Title: Pseudomonas aeruginosa norC – Nitric oxide reductase subunit C [Q59646]

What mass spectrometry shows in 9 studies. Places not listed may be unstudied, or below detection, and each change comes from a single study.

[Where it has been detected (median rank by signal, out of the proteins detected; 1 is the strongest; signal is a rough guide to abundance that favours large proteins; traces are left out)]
- cultured cells (Pseudomonas aeruginosa with Pseudomonas phage WCHPA-P1)	#240 of 3400 (1 study)
- cultured cells	#920 of 2700 (6 studies, 290 to 1700)

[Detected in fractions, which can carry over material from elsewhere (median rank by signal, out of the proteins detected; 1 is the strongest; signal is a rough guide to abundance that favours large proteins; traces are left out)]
- cultured cells, extracellular vesicles	#360 of 1800 (1 study)
- cultured cells, membranes	#840 of 3600 (1 study)